Bos taurus RBPMS, RNA binding protein, mRNA processing factor

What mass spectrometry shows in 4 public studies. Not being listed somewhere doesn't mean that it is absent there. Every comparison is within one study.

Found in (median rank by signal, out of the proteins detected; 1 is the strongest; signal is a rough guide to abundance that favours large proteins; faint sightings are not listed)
MDBK cells | no. 1300 of 3100 (1 study)
MDBK cells (Bos taurus with Caprine alphaherpesvirus 1) | no. 1600 of 3100 (1 study)
kidney | no. 2700 of 5200 (1 study)
granulosa cells | no. 2700 of 4100 (1 study)

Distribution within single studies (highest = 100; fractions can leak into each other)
endometrium decellularized extracellular matrix 100, oviduct decellularized extracellular matrix 92, ovarian medulla decellularized extracellular matrix 46, ovarian cortex decellularized extracellular matrix 41